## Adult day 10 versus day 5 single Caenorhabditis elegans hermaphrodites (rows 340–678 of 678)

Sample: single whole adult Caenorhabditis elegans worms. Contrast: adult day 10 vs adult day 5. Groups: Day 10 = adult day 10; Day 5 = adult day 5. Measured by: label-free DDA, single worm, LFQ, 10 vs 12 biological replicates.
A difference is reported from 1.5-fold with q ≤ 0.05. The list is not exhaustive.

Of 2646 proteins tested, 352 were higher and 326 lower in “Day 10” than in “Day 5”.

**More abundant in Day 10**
gene,accession,protein,fold,replicates agreeing
drr-2,O45781,RRM domain-containing protein,1.9-fold,9/10
nspg-12,Q95Y27,Nematode Specific Peptide family,1.9-fold,9/9
pro-1,Q22006,Pre-rRNA-processing protein pro-1,1.9-fold,6/7
lgmn-1,G5EBF4,Legumain,1.9-fold,8/10
CELE_ZK105.1,Q965Z4,DUF19 domain-containing protein,1.9-fold,8/10
CELE_T08B6.4,O44527,Endo/exonuclease/phosphatase domain-containing protein,1.9-fold,7/7
htz-1,Q27511,Histone H2A.V,1.9-fold,10/10
ddi-1,Q17569,Protein DDI1 homolog 1,1.9-fold,10/10
bub-1,Q21776,Mitotic checkpoint serine/threonine-protein kinase bub-1,1.9-fold,6/6
pvf-1,Q9N413,PDGF_2 domain-containing protein,1.9-fold,8/10
dao-5,Q9XVS4,Nucleolar protein dao-5,1.9-fold,10/10
C18H7.11,Q4R118,CUB_2 domain-containing protein,1.9-fold,8/8
ragc-1,G5EGB3,RAs-related GTP binding protein C homolog,1.9-fold,10/10
sftb-2,O16997,PSP domain-containing protein,1.9-fold,9/10
syx-4,P91409,Putative syntaxin-4,1.9-fold,3/3
Y48A5A.1,Q9TYM6,Protein SHQ1 homolog,1.9-fold,9/9
glod-4,Q09253,Glyoxalase 1,1.9-fold,8/8
phat-7,O16226,PHAryngeal gland Toxin-related,1.8-fold,8/9
CELE_F55B11.2,O17891,DUF19 domain-containing protein,1.8-fold,8/10
CELE_T21B10.4,Q22625,Uncharacterized protein,1.8-fold,8/8
pezo-1,A0A061ACU2,Piezo-type mechanosensitive ion channel component 1,1.8-fold,9/9
nog-1,O44411,Nucleolar GTP-binding protein 1,1.8-fold,10/10
cas-2,O02096,C-CAP/cofactor C-like domain-containing protein,1.8-fold,10/10
srp-7,G5EBT3,SERPIN domain-containing protein,1.8-fold,9/10
col-19,P18835,Cuticle collagen 19,1.8-fold,8/9
top-2,Q23670,DNA topoisomerase 2 top-2,1.8-fold,10/10
F26E4.3,P90850,Uncharacterized peptidase C1-like protein F26E4.3,1.8-fold,8/8
crn-2,G5EG18,Cell death-related nuclease 2,1.8-fold,10/10
attf-2,O17406,AT hook Transcription Factor family,1.8-fold,10/10
pqn-59,O61708,Prion-like (glutamine/asparagine-rich) domain bearing protein pqn-59,1.8-fold,10/10
acin-1,P91156,ACINus (Mammalian Apoptotic Chromatin condensation Inducer in the Nucleus) homolog,1.8-fold,10/10
ccg-1,Q9NA39,Conserved Cysteine/Glycine domain protein,1.8-fold,9/10
phf-5,G5EBY6,PHD finger-like domain-containing protein 5A,1.8-fold,9/9
CELE_F01G4.4,Q19104,CNH domain-containing protein,1.8-fold,9/9
CELE_K08C7.6,G5EBP0,GLPGLI family protein,1.8-fold,7/8
rsu-1,Q09497,Ras SUppressor homolog,1.8-fold,10/10
fubl-2,Q7Z145,K Homology domain-containing protein,1.8-fold,10/10
T19C3.5,Q10011,Uncharacterized protein T19C3.5,1.8-fold,9/9
CELE_F54B8.4,O45562,"Small, acid-soluble spore protein gamma-type",1.8-fold,9/10
clec-222,O62024,C-type LECtin,1.8-fold,9/10
spr-2,Q18240,Suppressor of presenilin-2,1.8-fold,7/9
endu-1,Q21109,Endoribonuclease endu-1,1.8-fold,10/10
npp-1,Q9U3C1,Nup54 domain-containing protein,1.8-fold,9/9
CELE_T20D4.11,P91464,DUF19 domain-containing protein,1.8-fold,8/8
ule-3,Q18947,Uterine Lumin Expressed/locailized,1.8-fold,10/10
trxr-1,Q17745,Thioredoxin reductase 1,1.8-fold,9/9
ran-3,Q18211,Regulator of chromosome condensation,1.8-fold,10/10
npp-8,Q95Y15,Nuclear Pore complex Protein,1.8-fold,10/10
timp-1,Q21267,NTR domain-containing protein,1.8-fold,7/10
asb-1,Q20053,"ATP synthase F(0) complex subunit B1, mitochondrial",1.8-fold,10/10
ZK1127.4,Q23402,Protein BCCIP homolog,1.8-fold,10/10
hsp-4,P20163,Endoplasmic reticulum chaperone BiP homolog,1.8-fold,10/10
dod-19,O61874,Downstream Of DAF-16 (Regulated by DAF-16),1.8-fold,7/8
mct-2,Q9UAT3,MFS domain-containing protein,1.7-fold,8/10
lec-11,Q94215,Galectin,1.7-fold,9/10
exl-1,O45405,Chloride intracellular channel exl-1,1.7-fold,10/10
his-71/his-72,Q10453,Histone H3.3 type 1,1.7-fold,6/6
tag-72,Q9XVS1,mRNA cap guanine-N(7) methyltransferase,1.7-fold,9/9
dpf-2,Q18253,Dipeptidyl peptidase family member 2,1.7-fold,10/10
rpb-2,Q10578,DNA-directed RNA polymerase II subunit RPB2,1.7-fold,10/10
ife-1,O45551,Eukaryotic translation initiation factor 4E-1,1.7-fold,10/10
pgl-3,G5EBV6,Guanyl-specific ribonuclease pgl-3,1.7-fold,10/10
fubl-1,Q2XMZ9,K Homology domain-containing protein,1.7-fold,8/8
fcp-1,Q95QG8,RNA polymerase II subunit A C-terminal domain phosphatase,1.7-fold,10/10
mag-1,P49029,Protein mago nashi homolog,1.7-fold,10/10
aagr-4,O17352,Gal_mutarotas_2 domain-containing protein,1.7-fold,2/2
CELE_F08G2.5,Q9XVA3,WW domain-containing protein,1.7-fold,4/4
CELE_T19D12.4,O76836,VWFA domain-containing protein,1.7-fold,10/10
got-2.1,O01804,Aspartate aminotransferase,1.7-fold,10/10
tofu-6,Q09293,Embryonic developmental protein tofu-6,1.7-fold,9/10
Y39B6A.33,Q9NEU5,Ribosome biogenesis protein NOP53,1.7-fold,8/9
hmg-12,G5EDQ2,High mobility group protein hmg-12,1.7-fold,9/10
tag-225,Q21265,Putative metalloproteinase inhibitor tag-225,1.7-fold,7/10
CELE_T10F2.2,Q10050,Mitochondrial ornithine transporter 1,1.7-fold,10/10
C46C2.5,Q9U3M0,DUF19 domain-containing protein,1.7-fold,9/10
sdha-2,O44954,"Succinate dehydrogenase [ubiquinone] flavoprotein subunit, mitochondrial",1.7-fold,10/10
T26G10.1,P34580,Putative ATP-dependent RNA helicase T26G10.1,1.7-fold,9/10
cash-1,G5EE12,WD_REPEATS_REGION domain-containing protein,1.7-fold,9/9
isw-1,P41877,Chromatin-remodeling complex ATPase chain isw-1,1.7-fold,7/7
C39H7.4,Q18550,MARVEL domain-containing protein,1.7-fold,6/6
puf-12,Q09622,Pumilio domain-containing protein 12,1.7-fold,10/10
wago-1,Q21770,Argonaute protein wago-1,1.7-fold,10/10
tac-1,G5ECG0,Transforming acid coiled-coil-containing protein 1,1.7-fold,5/5
F53E10.6,P91318,RRP15-like protein,1.7-fold,10/10
djr-1.1,P90994,Glutathione-independent glyoxalase DJR-1.1,1.7-fold,10/10
ccar-1,A0A0S4XR43,SAP domain-containing protein,1.7-fold,10/10
pid-3,O76616,Protein pid-3,1.7-fold,10/10
CELE_Y4C6B.7,V6CKD2,Activin_recp domain-containing protein,1.7-fold,7/8
sto-1,Q19200,Stomatin-1,1.7-fold,9/10
cpn-1,G5EFB5,CPN-1,1.6-fold,10/10
cey-3,P91398,CSD domain-containing protein,1.6-fold,8/10
sup-26,D5MCQ2,SUPpressor,1.6-fold,9/9
maph-1.3,Q18494,Microtubule-Associated Protein Homolog,1.6-fold,9/10
zyg-9,G5EEM5,Zygote defective protein 9,1.6-fold,10/10
aly-3,Q21559,FoP_duplication domain-containing protein,1.6-fold,10/10
ddx-23,Q95QN2,RNA helicase,1.6-fold,10/10
ral-1,Q9N3F8,RAL (Ras-related GTPase) homolog,1.6-fold,6/6
mcm-2,Q9XXI9,DNA replication licensing factor MCM2,1.6-fold,10/10
hmg-11,G5EEL9,HMG,1.6-fold,8/8
hsp-43,H2KYS1,SHSP domain-containing protein,1.6-fold,10/10
ppw-1,Q86NJ8,Piwi-like protein,1.6-fold,10/10
T19H12.2,O01615,Acidic leucine-rich nuclear phosphoprotein 32-related protein 2,1.6-fold,10/10
rsp-1,Q23121,"Probable splicing factor, arginine/serine-rich 1",1.6-fold,10/10
lea-1,H2FLK8,Plant Late Embryo Abundant (LEA) related,1.6-fold,10/10
pgl-1,Q9TZQ3,Guanyl-specific ribonuclease pgl-1,1.6-fold,9/10
CELE_F17H10.2,Q2XN01,Transmembrane protein,1.6-fold,10/10
ruvb-2,Q9GZH2,RuvB-like 2,1.6-fold,9/10
acdh-10,Q22347,"Probable medium-chain specific acyl-CoA dehydrogenase 10, mitochondrial",1.6-fold,9/10
tat-1,Q9U280,Phospholipid-transporting ATPase tat-1,1.6-fold,8/8
ttr-2,P34500,Transthyretin-like protein 2,1.6-fold,9/10
his-1,P62784,Histone H4,1.6-fold,10/10
Y48A6B.3,Q9XXD4,Putative H/ACA ribonucleoprotein complex subunit 2-like protein,1.6-fold,8/10
T22D1.3,Q9GZH3,Inosine-5'-monophosphate dehydrogenase,1.6-fold,10/10
ZC434.8,Q27535,Probable arginine kinase ZC434.8,1.6-fold,10/10
edc-3,Q21740,DFDF domain-containing protein,1.6-fold,6/6
rnp-3,Q21323,RNP (RRM RNA binding domain) containing,1.6-fold,10/10
sucg-1,P53589,"Succinate--CoA ligase [GDP-forming] subunit beta, mitochondrial",1.6-fold,10/10
erl-1,A3QMC6,Erlin,1.6-fold,7/8
lmn-1,Q21443,Lamin-1,1.6-fold,10/10
rpac-40,Q9UAY9,RPOLD domain-containing protein,1.6-fold,10/10
CELE_T28A11.16,P91512,DUF19 domain-containing protein,1.6-fold,2/2
disl-2,Q09568,DIS3-like exonuclease 2,1.6-fold,3/3
sago-1,A0A0T7CIX3,Piwi-like protein,1.6-fold,5/7
glh-1,P34689,ATP-dependent RNA helicase glh-1,1.6-fold,10/10
uba-2,Q9NAN1,SUMO-activating enzyme subunit uba-2,1.6-fold,10/10
F12F6.7,Q19366,Probable DNA polymerase delta small subunit,1.6-fold,10/10
ama-1,P16356,DNA-directed RNA polymerase II subunit RPB1,1.6-fold,9/10
sec-11,Q9N3D0,Signal peptidase complex catalytic subunit SEC11,1.6-fold,10/10
C50F4.16,Q95ZW9,Nudix hydrolase domain-containing protein,1.6-fold,8/9
nucl-1,O45181,Nucleolin homolog 1,1.6-fold,10/10
rpa-1,Q19537,Probable replication factor A 73 kDa subunit,1.6-fold,10/10
egl-30,G5EGU1,Guanine nucleotide-binding protein subunit alpha,1.6-fold,9/10
emb-4,Q9U1Q7,AAA_12 domain-containing protein,1.6-fold,9/10
akt-1,Q17941,Serine/threonine-protein kinase akt-1,1.6-fold,8/9
CELE_F41E6.12,O16465,DUF19 domain-containing protein,1.6-fold,9/10
ima-2,P91276,Importin subunit alpha-2,1.6-fold,10/10
nsun-1,Q9TYV5,26S rRNA (cytosine-C(5))-methyltransferase nsun-1,1.6-fold,10/10
skr-2,G5EDD8,Skp1-related protein,1.6-fold,9/10
nas-37,Q93243,Zinc metalloproteinase nas-37,1.5-fold,10/10
lem-2,Q9XTB5,LEM protein 2,1.5-fold,10/10
let-2,P17140,Collagen alpha-2(IV) chain,1.5-fold,10/10
cdc-37,O02108,Probable Hsp90 co-chaperone cdc37,1.5-fold,10/10
fip-5,Q20276,Fungus-Induced Protein,1.5-fold,9/10
brp-1,Q9U1S2,Bypass of Response to Pheromone in yeast,1.5-fold,8/10
snr-7,Q9N4G9,Probable small nuclear ribonucleoprotein G,1.5-fold,5/5
C18A3.3,Q09958,Probable rRNA-processing protein EBP2 homolog,1.5-fold,10/10
nid-1,C7FZU4,NIDogen (Basement membrane protein),1.5-fold,10/10
CELE_T21H3.1,H2KZV5,Lipase_3 domain-containing protein,1.5-fold,8/10
pgp-6,Q1ZXU6,p-GlycoProtein related,1.5-fold,9/10
krr-1,O16311,KRR1 small subunit processome component,1.5-fold,5/5
ncx-2,H2KYP3,Na_Ca_ex domain-containing protein,1.5-fold,7/7
cpi-2,G5ECM9,Cystatin cpi-2,1.5-fold,8/10
hip-1,G5EE04,TPR_REGION domain-containing protein,1.5-fold,10/10
hsp-17,Q20660,SHSP domain-containing protein,1.5-fold,10/10
CELE_W08E12.7,Q9N5B3,Peptidase_M24 domain-containing protein,1.5-fold,10/10
mrpl-12,O18180,"Mitochondrial Ribosomal Protein, Large",1.5-fold,9/10
F49C12.11,Q20588,Translation machinery-associated protein 7 homolog,1.5-fold,10/10
eftu-2,Q23463,Tr-type G domain-containing protein,1.5-fold,10/10
nifk-1,Q22135,RRM domain-containing protein,1.5-fold,9/10
kcc-1,S6FWN4,K+/Cl-Cotransporter,1.5-fold,9/10
srap-1,A0A5S9MRP0,Serine Rich Adhesion Protein-like,1.5-fold,8/10
nst-1,Q21086,Guanine nucleotide-binding protein-like 3 homolog,1.5-fold,10/10
CELE_Y69A2AR.28,Q95XH0,PEST proteolytic signal-containing nuclear protein,1.5-fold,8/10
K12H4.3,P34524,Ribosome biogenesis protein BRX1 homolog,1.5-fold,10/10
vps-25,Q9U354,ESCRT-II complex subunit VPS25,1.5-fold,9/9
spp-5,Q86FL8,Saposin B-type domain-containing protein,1.5-fold,8/10
frm-1,G5EEG8,Moesin/ezrin/radixin homolog 1,1.5-fold,10/10
pcp-5,P34676,Prolyl carboxy peptidase like protein 5,1.5-fold,8/10
mrpl-21,Q6A575,"Mitochondrial Ribosomal Protein, Large",1.5-fold,2/2
sart-3,Q17430,"Spliceosome associated factor 3, U4/U6 recycling protein",1.5-fold,9/10
lsm-6,Q95XN6,Sm domain-containing protein,1.5-fold,9/10

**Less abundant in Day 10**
gene name,protein id,description,fold,replicates agreeing
rml-1,Q9XUS4,UTP--glucose-1-phosphate uridylyltransferase,1.9-fold,10/10
ZK1307.1,Q09359,Uncharacterized protein ZK1307.1,1.9-fold,10/10
pyr-1,Q18990,Multifunctional protein pyr-1,1.9-fold,10/10
dhs-14,Q9N5G3,"DeHydrogenases, Short chain",1.9-fold,10/10
C05C10.3,Q09450,"Probable succinyl-CoA:3-ketoacid coenzyme A transferase, mitochondrial",1.9-fold,10/10
nduf-7,Q94360,"Probable NADH dehydrogenase [ubiquinone] iron-sulfur protein 7, mitochondrial",1.9-fold,10/10
gck-3,G5EEN4,Germinal center kinase 3,1.9-fold,10/10
fbxa-72,A0A0K3AVH4,FTH domain-containing protein,1.9-fold,2/2
CELE_Y54E5A.5,Q9XWK2,Polysaccharide biosynthesis domain-containing protein,1.9-fold,9/9
CELE_Y92H12A.5,Q2AAB7,DUF2428 domain-containing protein,1.9-fold,6/6
trap-4,Q9U238,Signal sequence receptor subunit delta,1.9-fold,10/10
CELE_F07A11.5,Q19133,Ribokinase,1.9-fold,3/3
CELE_F35D11.4,Q20034,CYTH domain-containing protein,1.9-fold,8/8
aldo-1,P54216,Fructose-bisphosphate aldolase 1,1.9-fold,10/10
acs-1,Q9UAV8,Fatty Acid CoA Synthetase family,1.9-fold,10/10
acbp-1,O01805,Acyl-CoA-binding protein homolog 1,1.9-fold,10/10
mct-3,Q93896,MFS domain-containing protein,1.9-fold,9/9
got-1.2,Q22067,"Aspartate aminotransferase, cytoplasmic",1.9-fold,10/10
zyx-1,Q9U3F4,Zyxin,1.9-fold,4/4
lbp-6,O01812,Fatty acid-binding protein homolog 6,1.9-fold,10/10
F37C4.5,O44400,Protein F37C4.5,1.9-fold,9/10
CELE_F54D5.4,Q20770,DUF19 domain-containing protein,1.8-fold,10/10
C02D5.4,D7SFI3,Glutathione S-transferase omega,1.8-fold,10/10
vgln-1,Q17832,ViGiLN homolog,1.8-fold,10/10
bas-1,H2KYG4,Biogenic Amine Synthesis related,1.8-fold,6/6
pyk-1,O17836,Pyruvate kinase,1.8-fold,10/10
acs-13,Q9N302,Arachidonate--CoA ligase,1.8-fold,10/10
comt-4,Q965W4,Catechol-O-MethylTransferase family,1.8-fold,3/3
agl-1,O62334,Glycogen debrancher,1.8-fold,10/10
CELE_F53F1.2,P91997,Aldo_ket_red domain-containing protein,1.8-fold,10/10
comt-3,Q965W3,Catechol-O-MethylTransferase family,1.8-fold,9/10
CELE_K09E2.3,Q21392,DUF1513 domain-containing protein,1.8-fold,10/10
mvk-1,Q9N4Z7,MeValonate Kinase,1.8-fold,10/10
fbp-1,G5EBJ7,Fructose-bisphosphatase,1.8-fold,10/10
tbb-6,G5EF01,Tubulin beta chain,1.8-fold,10/10
gale-1,Q564Q1,UDP-glucose 4-epimerase,1.8-fold,10/10
CELE_T20D4.7,P91468,Thioredoxin domain-containing protein,1.8-fold,9/10
CELE_Y82E9BR.14,Q9BKS2,GLTP domain-containing protein,1.8-fold,10/10
ilys-5,A0A0K3AYJ1,Lysozyme,1.8-fold,8/9
CELE_T09B4.8,O02158,"Alanine--glyoxylate aminotransferase 2, mitochondrial",1.8-fold,10/10
mmaa-1,Q22111,"Methylmalonic aciduria type A homolog, mitochondrial",1.8-fold,6/6
mrpl-34,O02220,L51_S25_CI-B8 domain-containing protein,1.8-fold,8/8
CELE_Y71F9AL.9,Q9N4I3,CUE domain-containing protein,1.8-fold,10/10
upb-1,Q19437,CN hydrolase domain-containing protein,1.8-fold,10/10
gdh-1,Q23621,Glutamate dehydrogenase,1.8-fold,10/10
C31C9.2,O17626,D-3-phosphoglycerate dehydrogenase,1.8-fold,10/10
gpi-1,Q9U1Q2,Glucose-6-phosphate isomerase,1.8-fold,10/10
alh-9,P46562,Putative aldehyde dehydrogenase family 7 member A1 homolog,1.8-fold,10/10
T25B9.9,Q17761,"6-phosphogluconate dehydrogenase, decarboxylating",1.8-fold,10/10
pcca-1,Q19842,"Propionyl-CoA carboxylase alpha chain, mitochondrial",1.7-fold,10/10
acbp-3,Q20507,Acyl-CoA-binding protein homolog 3,1.7-fold,8/8
cysl-1,Q93244,Cysteine synthase 1,1.7-fold,10/10
pck-2,O02286,Phosphoenolpyruvate carboxykinase (GTP),1.7-fold,10/10
cisd-3.2,Q9BKQ9,CDGSH Iron Sulfur Domain protein homolog,1.7-fold,10/10
hda-5,Q8I4I9,Hist_deacetyl domain-containing protein,1.7-fold,6/6
folt-2,O45166,Folate-like transporter 2,1.7-fold,6/6
CELE_T02D1.8,G5ECA7,DUF4440 domain-containing protein,1.7-fold,9/10
hxk-2,Q9XU15,Phosphotransferase,1.7-fold,9/10
CELE_R07E5.4,Q21830,Gamma interferon inducible lysosomal thiol reductase,1.7-fold,5/5
C18B2.5,Q18076,G domain-containing protein,1.7-fold,10/10
CELE_F53F1.3,P91998,Aldo_ket_red domain-containing protein,1.7-fold,10/10
F36G3.2,Q09318,Uncharacterized protein F36G3.2,1.7-fold,9/9
rml-4,Q17556,NAD(P)-bd_dom domain-containing protein,1.7-fold,6/6
cysl-2,O45679,Bifunctional L-3-cyanoalanine synthase/cysteine synthase,1.7-fold,8/9
dao-3,Q21285,Methenyltetrahydrofolate cyclohydrolase,1.7-fold,5/7
ctsa-1.2,P52715,Serine carboxypeptidase ctsa-1.2,1.7-fold,8/8
rpl-37.2,P49622,Large ribosomal subunit protein eL37,1.7-fold,10/10
F58H1.3,Q21012,Enolase-phosphatase E1,1.7-fold,10/10
mmcm-1,Q23381,"Probable methylmalonyl-CoA mutase, mitochondrial",1.7-fold,10/10
pcyt-2.1,Q9BKU2,CTP:phosphoethanolamine cytidylyltransferase,1.7-fold,5/5
R05D3.9/R05D3.10,P34542,Uncharacterized protein R05D3.9,1.7-fold,10/10
uggt-1,Q9GPA0,UDP-Glucose Glycoprotein glucosylTransferase,1.7-fold,10/10
fkb-5,P91180,Peptidylprolyl isomerase,1.7-fold,9/9
sfxn-1.5,Q22161,Sidoreflexin,1.7-fold,6/7
CELE_ZK185.3,O44195,Glycine N-acyltransferase-like protein,1.7-fold,6/6
dnj-20,Q8MPX3,DnaJ homolog dnj-20,1.7-fold,9/10
C45B2.1,Q95YC6,Neuropeptide-Like Protein,1.7-fold,6/7
men-1,Q9U296,Malic enzyme,1.7-fold,10/10
pfk-1.1,Q9TZL8,ATP-dependent 6-phosphofructokinase 1,1.7-fold,10/10
bckd-1b,Q93619,Transket_pyr domain-containing protein,1.7-fold,10/10
F54D5.7,Q20772,"Probable glutaryl-CoA dehydrogenase, mitochondrial",1.7-fold,8/9
tomm-22,O17287,Mitochondrial import receptor subunit TOM22 homolog,1.7-fold,9/9
act-5,O45815,Actin,1.7-fold,10/10
C46G7.2,O02141,Uncharacterized protein,1.7-fold,10/10
CELE_R05F9.6,Q21742,"Phosphoglucomutase (alpha-D-glucose-1,6-bisphosphate-dependent)",1.7-fold,10/10
CELE_F23C8.5,Q9TXI4,Electron transfer flavoprotein subunit beta,1.7-fold,10/10
his-24,P10771,Histone 24,1.7-fold,5/6
cyn-3,P52011,Peptidyl-prolyl cis-trans isomerase 3,1.7-fold,10/10
rpia-1,P41994,Probable-ribose 5-phosphate isomerase,1.7-fold,7/7
aldo-2,P46563,Fructose-bisphosphate aldolase 2,1.7-fold,10/10
gst-24,Q93694,Glutathione S-Transferase,1.7-fold,10/10
CELE_Y47G6A.33,A5A8P5,C6 domain-containing protein,1.7-fold,9/10
K11H3.3,P34519,"Putative tricarboxylate transport protein, mitochondrial",1.6-fold,10/10
F25B5.6,Q09509,Putative folylpolyglutamate synthase,1.6-fold,6/7
oatr-1,Q18040,"Probable ornithine aminotransferase, mitochondrial",1.6-fold,10/10
T26C12.1,O61856,2-hydroxyacyl-CoA lyase 2,1.6-fold,10/10
gly-8,O45293,Probable N-acetylgalactosaminyltransferase 8,1.6-fold,7/8
mtrr-1,Q17574,Methionine synthase reductase,1.6-fold,10/10
ret-1,G5EDI2,Reticulon-like protein,1.6-fold,10/10
adh-5,Q17335,Alcohol dehydrogenase class-3,1.6-fold,10/10
pdi-6,Q11067,Protein disulfide-isomerase A6 homolog,1.6-fold,10/10
ufc-1,Q03598,Ubiquitin-fold modifier-conjugating enzyme 1,1.6-fold,4/4
C18B2.3,Q18074,Uncharacterized protein,1.6-fold,10/10
W09C3.4,P91529,Probable DNA-directed RNA polymerase III subunit RPC6,1.6-fold,3/3
CELE_T02H6.11,Q9N5E4,Complex III subunit VII,1.6-fold,10/10
ahcy-1,P27604,Adenosylhomocysteinase,1.6-fold,10/10
serr-1,Q93968,L-serine ammonia-lyase,1.6-fold,6/7
prdx-2,A0A0K3AUJ9,Peroxiredoxin prdx-2,1.6-fold,10/10
gldc-1,Q21962,Glycine cleavage system P protein,1.6-fold,10/10
C27A7.5,A5Z2U6,Asparaginase,1.6-fold,9/10
nkat-3,Q5FC69,Aminotran_1_2 domain-containing protein,1.6-fold,10/10
B0395.3,Q17499,Carn_acyltransf domain-containing protein,1.6-fold,10/10
adsl-1,Q21774,Adenylosuccinate lyase,1.6-fold,10/10
C35D10.1,Q8WQG1,ER membrane protein complex subunit 7 homolog,1.6-fold,7/7
nrf-6,Q09225,Nose resistant to fluoxetine protein 6,1.6-fold,6/6
CELE_E01A2.1,Q966L2,GCS light chain,1.6-fold,10/10
CELE_K07E3.4,Q21284,Formate--tetrahydrofolate ligase,1.6-fold,10/10
cah-5,Q10462,Putative carbonic anhydrase 5,1.6-fold,10/10
art-1,Q9N5Y2,Probable very-long-chain enoyl-CoA reductase art-1,1.6-fold,10/10
lpd-5,Q9N4L8,"NADH dehydrogenase [ubiquinone] iron-sulfur protein 4, mitochondrial",1.6-fold,10/10
cest-33,Q07085,Esterase cest-33,1.6-fold,9/9
CELE_Y7A5A.1,Q9XVZ2,Delta(24)-sterol reductase,1.6-fold,10/10
gpd-2,P17329,Glyceraldehyde-3-phosphate dehydrogenase 2,1.6-fold,9/10
cuc-1,G5EE41,Copper chaperone,1.6-fold,9/10
idhb-1,Q93353,"Probable isocitrate dehydrogenase [NAD] subunit beta, mitochondrial",1.6-fold,9/10
C06A6.4,Q17686,N-acyl-L-amino-acid amidohydrolase,1.6-fold,10/10
col-122,Q22183,Col_cuticle_N domain-containing protein,1.6-fold,9/9
kdp-1,Q95PZ1,KASH (Klarsicht/ANC-1/Syne Homology) Domain Protein,1.6-fold,10/10
CELE_T03G6.3,Q22129,Ectonucleotide pyrophosphatase/phosphodiesterase family member 6,1.6-fold,6/6
B0272.3,P41938,Probable 3-hydroxyacyl-CoA dehydrogenase B0272.3,1.6-fold,10/10
kat-1,Q22100,"Acetyl-CoA acetyltransferase homolog, mitochondrial",1.6-fold,10/10
CELE_F36A2.7,P90860,Cytochrome c oxidase subunit 4,1.6-fold,10/10
aak-2,Q95ZQ4,5'-AMP-activated protein kinase catalytic subunit alpha-2,1.6-fold,10/10
CELE_Y58A7A.3,Q966A6,IBR domain-containing protein,1.6-fold,7/8
CELE_M106.3,Q0G839,15-oxoprostaglandin 13-reductase,1.6-fold,7/8
SRP54,G5EE80,Signal recognition particle 54 kDa protein,1.6-fold,10/10
cpg-2,P41996,Chondroitin proteoglycan-2,1.6-fold,7/7
CELE_T24H7.2,Q22758,Hypoxia up-regulated protein 1,1.6-fold,9/10
stdh-1,Q17703,Putative steroid dehydrogenase 1,1.6-fold,9/10
lap-1,P34629,Leucine aminopeptidase 1,1.6-fold,9/10
tba-7,O18154,Tubulin alpha chain,1.6-fold,9/10
CELE_Y39G8B.1,Q9NAI5,Aldo_ket_red domain-containing protein,1.6-fold,9/10
nrfl-1,G5EDM4,Na(+)/H(+) exchange regulatory cofactor-like protein nrfl-1,1.6-fold,10/10
gcst-1,Q22968,Aminomethyltransferase,1.6-fold,10/10
rpl-27,P91914,Large ribosomal subunit protein eL27,1.6-fold,10/10
iff-2,Q20751,Eukaryotic translation initiation factor 5A-2,1.5-fold,8/9
CELE_R151.2,Q9BI73,Ribose-phosphate diphosphokinase,1.5-fold,10/10
gta-1,Q21217,"Probable 4-aminobutyrate aminotransferase, mitochondrial",1.5-fold,10/10
C35B1.5,O45060,Thioredoxin domain-containing protein,1.5-fold,10/10
CELE_F21C10.10,Q19660,3-hydroxyacyl-CoA dehydrogenase NAD binding domain-containing protein,1.5-fold,7/7
emb-8,Q09590,NADPH--cytochrome P450 reductase,1.5-fold,9/10
pgp-8,G5EG03,p-GlycoProtein related,1.5-fold,7/10
asns-2,Q21463,Asparagine synthetase [glutamine-hydrolyzing],1.5-fold,7/9
immt-1,Q22505,MICOS complex subunit MIC60-1,1.5-fold,10/10
cdd-2,Q20628,Cytidine deaminase,1.5-fold,10/10
F46H5.3,Q10454,Probable arginine kinase F46H5.3,1.5-fold,10/10
mccc-2,P34385,"Probable methylcrotonoyl-CoA carboxylase beta chain, mitochondrial",1.5-fold,10/10
ept-1,O44732,EthanolaminePhosphoTransferase 1 homolog,1.5-fold,7/7
C45G9.5,Q09278,Uncharacterized protein C45G9.5,1.5-fold,10/10
ucr-2.2,Q22370,Peptidase_M16 domain-containing protein,1.5-fold,10/10
acaa-2,O45552,ACetyl-CoA Acyltransferase 2 homolog,1.5-fold,10/10
CELE_F17A9.4,O16214,Oxidored_FMN domain-containing protein,1.5-fold,4/4
txdc-17,Q9BL27,Thioredoxin domain-containing protein 17,1.5-fold,10/10
cnb-1,G5EDN6,Protein phosphatase 2B regulatory subunit cnb-1,1.5-fold,6/6
kynu-1,Q18026,Kynureninase,1.5-fold,9/10
gsr-1,Q93379,"Glutathione reductase, mitochondrial",1.5-fold,10/10
rpl-23A.1,P48162,Large ribosomal subunit protein uL23A,1.5-fold,10/10
nlt-1,Q23655,Non-specific lipid-transfer protein-like 1,1.5-fold,10/10